**Homo sapiens CYP1B1, Cytochrome P450 1B1**

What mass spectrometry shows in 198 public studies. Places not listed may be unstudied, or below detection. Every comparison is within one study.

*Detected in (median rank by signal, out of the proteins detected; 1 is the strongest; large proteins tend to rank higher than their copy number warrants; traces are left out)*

• iris  rank 150 of 2800 (1 study)
• synovial fibroblasts  rank 540 of 6000 (1 study)
• induced hepatocytes  rank 540 of 5900 (1 study)
• valve interstitial cells  rank 620 of 7600 (1 study)
• NCI-H838 cells  rank 540 of 3100 (1 study)
• U-87 MG cells  rank 780 of 5400 (2 studies, 260 to 1300)
• NCH82 cells  rank 590 of 2600 (1 study)
• KG-1a cells  rank 1000 of 6000 (1 study)
• skeletal muscle myotubes  rank 770 of 3400 (2 studies, 670 to 860)
• KG-1 cells  rank 1100 of 6000 (1 study)
• synovial membrane  rank 1400 of 7000 (1 study)
• cultured adipocytes  rank 1400 of 6000 (1 study)
• myospheres  rank 920 of 2500 (1 study)
• Burkitt lymphoma tumor  rank 1300 of 4900 (1 study)
• gingival fibroblasts (Homo sapiens with Human alphaherpesvirus 1)  rank 1400 of 5200 (1 study)
• mammary xenograft tumor (Homo sapiens with Mus musculus)  rank 1900 of 8100 (1 study)
• midbrain organoids  rank 1800 of 6300 (1 study)
• brown adipocytes  rank 1200 of 3100 (1 study)
• BT-549 cells  rank 1900 of 7200 (2 studies, 1300 to 2500)
• bone marrow mesenchymal stromal cells  rank 1600 of 4800 (2 studies, 1400 to 1800)
• monocyte-derived macrophages  rank 1600 of 5000 (6 studies, 810 to 3700)
• NCI-H1975 cells  rank 1700 of 5500 (2 studies, 1100 to 2300)
• meninges  rank 1300 of 3100 (1 study)
• proximal tubular epithelial cells  rank 1900 of 6400 (1 study)
• craniopharyngioma  rank 1500 of 3600 (1 study)
• hepatic stellate cells  rank 2000 of 6400 (1 study)
• skin fibroblasts  rank 1600 of 4400 (5 studies, 620 to 3900)
• SeAx cells  rank 1500 of 3500 (1 study)
• MDA-MB-468 cells  rank 1900 of 6200 (4 studies, 320 to 2400)
• sperm  rank 2100 of 6800 (2 studies, 1500 to 2600)
• H4 neuroglioma cells  rank 1500 of 3500 (1 study)
• soleus muscle  rank 2000 of 5800 (1 study)
• NCI-H1568 cells  rank 2300 of 7200 (1 study)
• MDA-MB-231 cells  rank 2200 of 6400 (8 studies, middle half 1400 to 3800)
• DKFZ-BT66 cells  rank 2100 of 5700 (1 study)
• fibroblasts  rank 1900 of 4700 (2 studies, 1700 to 2000)
• lung  rank 2600 of 8800 (3 studies, 2000 to 5400)
• mesenchymal stem cells  rank 2200 of 6300 (3 studies, 750 to 3900)
• HaCaT cells  rank 1800 of 3900 (3 studies, 1300 to 2600)
• meibomian gland carcinoma cells  rank 1700 of 3800 (1 study)
• breast tumor  rank 1900 of 4600 (3 studies, 51 to 2700)
• Tig120 fibroblasts  rank 1700 of 3500 (1 study)
• SK-BR-3 cells  rank 2100 of 5600 (1 study)
• lung tumor  rank 2300 of 6600 (3 studies, 1800 to 2500)
• dermal fibroblasts  rank 2200 of 5700 (7 studies, 230 to 3400)
• pancreatic stroma  rank 2100 of 5300 (1 study)
• bone marrow mesenchymal stem cells  rank 1900 of 4000 (1 study)
• monocytes (Homo sapiens with Zika virus)  rank 1700 of 2800 (1 study)
• meningioma  rank 1500 of 2100 (1 study)
• T47D cells  rank 2500 of 6200 (2 studies, 2400 to 2600)
• iPSC-derived midbrain progenitor cells  rank 2600 of 6700 (1 study)
• NCI-H23 cells  rank 2500 of 6100 (2 studies, 1900 to 3100)
• MCF7 cells  rank 2700 of 7000 (10 studies, middle half 1300 to 4200)
• A2780 cells  rank 2600 of 6100 (2 studies, 2200 to 3000)
• KBM-7 cells  rank 2900 of 7500 (1 study)
• monocytes  rank 1800 of 2800 (1 study)
• A549 cells (Homo sapiens with Influenza A virus)  rank 3100 of 8600 (3 studies, 1500 to 5200)
• NCI-H2030 cells  rank 2500 of 5600 (2 studies, 1300 to 3700)
• bronchial epithelial cells  rank 2100 of 3700 (1 study)
• SGBS preadipocytes  rank 1800 of 2600 (1 study)
• iPSC-derived astrocytes (Homo sapiens with JC polyomavirus)  rank 3000 of 7600 (1 study)
• granulosa cells  rank 2600 of 5700 (1 study)
• cholangiocytes  rank 3100 of 7500 (1 study)
• skull  rank 2600 of 5100 (1 study)
• microglia  rank 3100 of 7200 (1 study)
• SU.86.86 cells  rank 3300 of 7900 (1 study)
• cancer cell lines  rank 3200 of 7300 (1 study)
• astrocytes (Homo sapiens with Severe acute respiratory syndrome coronavirus 2)  rank 2800 of 5600 (1 study)
• cardiac fibroblasts  rank 2400 of 3900 (1 study)
• osteoblasts  rank 3200 of 7100 (1 study)
• A431 cells  rank 3100 of 6200 (2 studies, 2900 to 3200)
• MDA-MB-415 cells  rank 2500 of 4000 (1 study)
• iPSC-derived macrophages  rank 3300 of 7200 (2 studies, 2100 to 4600)
• ovarian tumor  rank 3400 of 7300 (1 study)
• pericytes  rank 3200 of 6500 (1 study)
• cervical squamous cell carcinoma cells  rank 3200 of 6300 (1 study)
• iPSC-derived microglia  rank 2800 of 4800 (2 studies, 2000 to 3600)
• astrocytes (Homo sapiens with Human immunodeficiency virus 1 with Severe acute respiratory syndrome coronavirus 2)  rank 3000 of 5600 (1 study)
• THP-1 macrophages  rank 3000 of 5500 (3 studies, 2900 to 4300)
• coronary artery smooth muscle cells  rank 2400 of 3400 (1 study)
• MFM223 and MDA-MB-231 cells  rank 3400 of 6900 (1 study)
• head and neck squamous cell carcinoma tumor  rank 3900 of 9200 (1 study)
• astrocytes  rank 3100 of 5600 (1 study)
• cortical organoids  rank 3000 of 4800 (1 study)
• CD4+ T cells  rank 3100 of 4800 (2 studies, 1200 to 5000)
• A549 cells  rank 3900 of 7400 (8 studies, middle half 3400 to 4100)
• anterior lens capsule  rank 3300 of 5500 (1 study)
• DKFZ-BT40 cells  rank 3400 of 5600 (1 study)
• pericytes (Homo sapiens with Severe acute respiratory syndrome coronavirus 2)  rank 3700 of 6500 (1 study)
• exocrine pancreas parenchyma  rank 3500 of 5900 (1 study)
• pericytes (Homo sapiens with Human immunodeficiency virus 1 with Severe acute respiratory syndrome coronavirus 2)  rank 3700 of 6500 (1 study)
• SK-MEL-28 cells  rank 4800 of 11000 (1 study)
• breast  rank 3800 of 6600 (2 studies, 3700 to 3800)
• vertebra  rank 3500 of 5700 (1 study)
• HLE-B3 cells  rank 3200 of 4600 (1 study)
• pleura  rank 3500 of 5500 (1 study)
• articular chondrocytes  rank 4000 of 7200 (1 study)
• iPSC-derived cardiomyocytes  rank 4400 of 8600 (2 studies, 3300 to 5500)
• SK-OV-3 cells  rank 3400 of 4900 (1 study)
• MCF7 and T47D cells  rank 4200 of 7400 (1 study)
• iPSC-derived astrocytes  rank 4100 of 6900 (3 studies, 3300 to 4200)
• D283 Med cells  rank 4900 of 9600 (1 study)
• pelvis  rank 3700 of 5400 (1 study)
• pancreatic tumor  rank 4800 of 8200 (2 studies, 3600 to 5900)
• Panc-1 cells  rank 4600 of 7800 (3 studies, 670 to 5200)
• MCF10A cells  rank 4800 of 8300 (2 studies, 4000 to 5700)
• BT-20 cells  rank 5000 of 8100 (1 study)
• liver sinusoidal endothelial cells  rank 4700 of 6800 (1 study)
• iPSC-derived cardiac cells  rank 4700 of 6800 (1 study)

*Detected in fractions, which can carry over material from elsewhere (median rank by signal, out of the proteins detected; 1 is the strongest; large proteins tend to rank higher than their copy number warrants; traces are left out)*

• monocyte-derived macrophages, cell surface  rank 84 of 890 (1 study)

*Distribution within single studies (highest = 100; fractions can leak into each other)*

• breast cancer cell lines 100, kidney cancer cell lines 65, central nervous system cancer cell lines 61, pleura cancer cell lines 60, down to large intestine cancer cell lines 22
• HCC1187 cells 100, BT-549 cells 44, HCC70 cells 30, MCF7 cells 24, down to LCC2 cells 16
• MDA-MB-157 cells 100, SUM149PT cells 78, HCC38 cells 57, MCF7 cells 53, down to CAL-51 cells 27
• MDA-MB-468 cells 100, HCC1599 cells 53, MDA-MB-231 cells 30, BT-549 cells 26, down to HCC2157 cells 20
• hepatic stellate cells 100, liver sinusoidal endothelial cells 17, Kupffer cells 5
• KG-1a cells 100, KG-1 cells 85, MOLM-13 cells 3, NB4 cells 2, down to HEL92.1.7 cells 1
• SU.86.86 cells 100, COR-L24 cells 18, KYSE-270 cells 4, TT cells 4
• PNT2 cells membranes 100, SK-BR-3 cells membranes 88
• SNU-387 cells 100, HLF cells 42, SNU-182 cells 40, HLE cells 14, down to HuH-6 cells 3
• NCI-H2030 cells 100, NCI-H1975 cells 79, MCF7 cells 9
• SNU-387 cells 100, HLF cells 42, SNU-182 cells 40, HLE cells 14, down to Huh-6 cells 3
• A2780 cells 100, SK-OV-3 cells 48, KURAMOCHI cells 25, CaOV3 cells 23

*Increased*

• 6 Gy irradiation (48 h) vs untreated, in PBRM1 knockout cells [human 1BR3-hTERT immortalized fibroblasts]: 2.5-fold (n=2)
• gefitinib (24 h) vs untreated, both with control siRNA [human A431 epidermoid carcinoma cells]: 1.4-fold (n=3)
• cisplatin vs dimethylformamide vehicle [human A549 lung carcinoma cells]: 1.8-fold (n=5)
• osteogenic induction for 14 days vs growth medium (day 0), control shRNA cells [human ASC/TERT1 adipose-derived mesenchymal stem cells carrying a control shRNA vector]: quantified only in shCtrl day 14 (n=3)
• urban particulate matter (125 µg/mL, 24 h) vs unexposed [cytoplasmic fraction of human BEAS-2B bronchial epithelial cells]: 36-fold (n=3)
• 0.3 µM Compound X (18 h) vs DMSO vehicle [primary human intrahepatic cholangiocytes grown in culture]: 2.1-fold (n=3)
• 1 µM Compound X (18 h) vs DMSO vehicle [primary human intrahepatic cholangiocytes grown in culture]: 2.3-fold (n=3)
• 3 µM Compound X (18 h) vs DMSO vehicle [primary human intrahepatic cholangiocytes grown in culture]: 2.8-fold (n=3)
• p62 knockdown vs control shRNA [cultured human cancer cells carrying mutant p53 R273H]: 2.7-fold (n=2)
• p53 and p62 double knockdown vs control shRNA [cultured human cancer cells carrying mutant p53 R273H]: 2.5-fold (n=2)
• FBL knockdown vs scrambled control, 48 h [cultured human cells]: 1.5-fold (n=3)
• FBL knockdown vs scrambled control, 96 h [cultured human cells]: 2.2-fold (n=3)
• STM METTL3 inhibitor vs DMSO [cultured human cells]: 2-fold (n=4)
• embryoid body differentiation vs undifferentiated stem cells [embryoid bodies differentiated from human H9 embryonic stem cells vs human H9 embryonic stem cells]: 2.6-fold (n=3)
• Torin2 (24 h) vs DMSO [human HMC3 microglial cells]: quantified only in Torin2 (n=3)
• serum starvation (0.01% FBS, 1 day) vs complete medium [proliferative early-passage human IMR90 lung fibroblasts]: quantified only in Starvation (n=3)
• induced hepatocytes vs iPSCs, both control [induced hepatocytes differentiated from human iPSCs in culture vs human induced pluripotent stem cells]: quantified only in iHep control (n=5)
• aneurysm tissue without thrombus vs control aorta [infrarenal abdominal aorta tissue from human adults]: quantified only in AAA no thrombus (n=5)
• passage 0 vs day 17 of differentiation [human induced pluripotent stem cells differentiated into keratinocytes in culture]: 2-fold (n=5)
• LPS (24 h) vs unstimulated [human iPSC-derived macrophages (KOLF2 line) differentiated in culture]: 5.1-fold (n=3)
• day 4 of differentiation vs day 0 iPSCs [human Ff-I01 iPSCs differentiated into hepatocyte-like cells in 2D culture]: 7.3-fold (n=2)
• day 7 of differentiation vs day 0 iPSCs [human Ff-I01 iPSCs differentiated into hepatocyte-like cells in 2D culture]: 9.7-fold (n=3)
• day 9 of differentiation vs day 0 iPSCs [human Ff-I01 iPSCs differentiated into hepatocyte-like cells in 2D culture]: 12-fold (n=3)
• day 11 of differentiation vs day 0 iPSCs [human Ff-I01 iPSCs differentiated into hepatocyte-like cells in 2D culture]: 7.2-fold (n=3); this study has 2 more such comparisons
• day 34 vs day 22 of differentiation [kidney organoids differentiated from human induced pluripotent stem cells]: 36-fold (n=3)
• BromoTag PROTAC (24 h) vs inactive cis control (24 h) [human lung epithelial cells with BromoTag-tagged PPM1H]: 1.8-fold (n=3)
• co-culture with MDA-MB-231 cells (24 h, Transwell) vs culture alone [human MCF7 breast cancer cells]: 2.8-fold (n=3)
• long-term estrogen-deprived (LTED) cells in their own estrogen-free medium vs parental cells in normal medium [human MCF7 breast cancer cells]: 3.2-fold (n=3)
• PLXNB2 siRNA knockdown vs control siRNA, both as clusters [human MDA-MB-231 breast cancer cells]: 1.8-fold (n=3)
• palbociclib (7 days) vs DMSO, in serum-containing medium [human MDA-MB-231 breast cancer cells]: 1.6-fold (n=2)
• palbociclib (7 days) vs DMSO, serum-free medium for the last 24 h [human MDA-MB-231 breast cancer cells]: 2.5-fold (n=3)
• CDK4 inhibitor vs no inhibitor, day 1 [human mesenchymal stem cells during induced adipogenic differentiation]: 2.6-fold (n=3)
• CDK4 inhibitor vs no inhibitor, day 2 [human mesenchymal stem cells during induced adipogenic differentiation]: 4.7-fold (n=3)
• extracellular ORF8 (12 h) vs mock [human monocyte-derived M0 macrophages differentiated in culture with M-CSF]: 4.3-fold (n=3)
• extracellular ORF8 (12 h) vs mock [human monocyte-derived M1 macrophages (M-CSF differentiated, then LPS and IFN-γ for 2 days)]: 4-fold (n=3)
• extracellular ORF8 (48 h) vs mock [human monocyte-derived M0 macrophages differentiated in culture with M-CSF]: 1.9-fold (n=3)
• extracellular ORF8 (48 h) vs mock [human monocyte-derived M1 macrophages (M-CSF differentiated, then LPS and IFN-γ for 2 days)]: 2-fold (n=3)
• CAF-induced MDSC vs immature dendritic cells [monocyte-derived myeloid cells from healthy human blood donors]: 2.4-fold (n=3)
• sotorasib plus JWJ-01-306 vs sotorasib alone (3 days) [human pancreatic ductal adenocarcinoma cells]: 1.7-fold (n=3)
• JWJ-01-306 (5 days) vs DMSO [human pancreatic ductal adenocarcinoma cells]: 1.6-fold (n=3)
• sotorasib plus JWJ-01-306 vs sotorasib alone (5 days) [human pancreatic ductal adenocarcinoma cells]: 2.6-fold (n=3)
• 10 µM TBBPA vs DMSO (4 days) [in vitro differentiated human SGBS adipocytes]: 4.8-fold (n=4)
• 10 µM TCBPA vs DMSO (4 days) [in vitro differentiated human SGBS adipocytes]: 5.8-fold (n=4)
• 10 µM TBBPA vs DMSO (8 days) [in vitro differentiated human SGBS adipocytes]: 5.3-fold (n=4)
• 10 µM TCBPA vs DMSO (8 days) [in vitro differentiated human SGBS adipocytes]: 5.5-fold (n=4)
• chloroquine vs untreated [small extracellular vesicles from human triple-negative breast cancer cells]: 1.4-fold (n=3)
• 2% DMSO vs N2B27 medium without DMSO [human naive pluripotent stem cells differentiated in 2D culture toward trophectoderm]: 2-fold
• laminar shear stress vs static [human umbilical vein endothelial cells (HUVEC) cultured under flow or static conditions]: 4.6-fold (n=4)
• laminar vs oscillatory shear stress [human umbilical vein endothelial cells (HUVEC) cultured under flow or static conditions]: 4.7-fold (n=4)
• reconditioning with whole blood vs decellularized [tissue-engineered human veins]: 2.1-fold (n=15)

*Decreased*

• adrenocortical tumour vs normal adrenal tissue [adrenal gland tissue from children]: 1.6-fold (n=32)
• LPS (24 h) vs untreated [differentiated polarized monolayers of human ARPE-19 cells]: 1.4-fold (n=3)
• HSV-1 infection 36 h vs 0 h [human gingival fibroblasts cultured in vitro]: 2.1-fold (n=3)
• HSV-1 infection 48 h vs 0 h [human gingival fibroblasts cultured in vitro]: 2.2-fold (n=3)
• HSV-1 infection 72 h vs 0 h [human gingival fibroblasts cultured in vitro]: 2.1-fold (n=3)
• testosterone, follistatin and myokine cocktail combined vs untreated [human embryonic stem cell-derived skeletal muscle myotubes (GENEA016 line) differentiated in culture]: 1.5-fold (n=3)
• iPSC 201B7 vs parental dermal fibroblasts [human induced pluripotent stem cells 201B7 vs human dermal fibroblasts HDF1388 in culture]: quantified only in Fibroblasts (n=3)
• day 60 vs day 5 of maturation, cTnC D65A mutant [human iPSC-derived cardiomyocytes]: 3.9-fold (n=3)
• transformed M1B26 cells vs MCF10A cells [FACS-sorted green-labelled human M1B26 cells (transformed MCF10A derivative) vs FACS-sorted red-labelled human MCF10A breast epithelial cells]: 2.1-fold (n=5)
• Melbourne Medium vs conventional DMEM, both in 2D culture [human MCF-7 breast cancer cells]: 2-fold (n=4)
• tamoxifen-resistant (TAMR) vs parental, both serum-starved and unstimulated [human MCF7 breast cancer cells]: 12-fold (n=3)
• WEHI-092 (10 µM, 24 h) vs DMSO [human MDA-MB-231 breast cancer cells]: 2.6-fold (n=5)
• WEHI-092 (6 h) vs DMSO [human MDA-MB-231 breast cancer cells]: 2.2-fold (n=5)
• WEHI-092 (24 h) vs DMSO [human MDA-MB-231 breast cancer cells]: 2.6-fold (n=5)
• wild-type FLI1 overexpression vs empty vector [human MEG-01 megakaryoblastic cells]: 3.1-fold (n=4)
• LPS (4 h) vs untreated [human monocyte-derived dendritic cells differentiated in culture from blood monocytes]: 1.5-fold (n=5)
• metformin vs no metformin, both with IFN-gamma [human monocyte-derived macrophages]: 1.9-fold (n=8)
• vvDD-IL15 vaccinia virus infection vs mock [human PANC-1 pancreatic carcinoma cells]: 1.4-fold (n=4)
• rosiglitazone vs DMSO (4 days) [in vitro differentiated human SGBS adipocytes]: 2.2-fold (n=4)
• rosiglitazone vs DMSO (8 days) [in vitro differentiated human SGBS adipocytes]: 2.9-fold (n=3)
• 500 nM decitabine vs untreated [human SKOV3-IP1 ovarian cancer cells]: quantified only in control (n=3)
• MVA infection (4 h) vs mock-infected (4 h) [PMA-differentiated human THP-1 macrophages]: 3.2-fold (n=2)
• MVA infection (12 h) vs mock-infected (12 h) [PMA-differentiated human THP-1 macrophages]: 3.4-fold (n=2)
• MVA infection with cytosine arabinoside (12 h) vs mock-infected (12 h) [PMA-differentiated human THP-1 macrophages]: 3.4-fold (n=2)

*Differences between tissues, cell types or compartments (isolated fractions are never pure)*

• immune-enriched vs tumor-enriched cellular neighborhood [archival FFPE triple-negative breast cancer tissue, laser-microdissected cellular neighborhoods]: 11-fold lower (n=4)
• MCF-7 vs HEK293 cells [Homo sapiens]: 23-fold higher (n=3)
• MoVes vs small EVs [extracellular vesicles from human MDA-MB-231 breast cancer cells]: 2.3-fold higher (n=3)
• fibroblast-like synoviocytes vs mesenchymal stromal cells [Homo sapiens]: 5.4-fold higher (n=5)

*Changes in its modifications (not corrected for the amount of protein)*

• S112 phosphorylation (Q16678): 10% serum (10 min) vs untreated [human cardiac myocytes (HCM) in culture]: 6.7-fold higher (n=4)
• S122 phosphorylation (Q16678): 10% serum (10 min) vs untreated [human cardiac myocytes (HCM) in culture]: 2-fold higher (n=4)
• S308 phosphorylation (Q16678): vvDD-IL2 vaccinia virus infection vs mock [human PANC-1 pancreatic carcinoma cells]: 14-fold higher (n=4)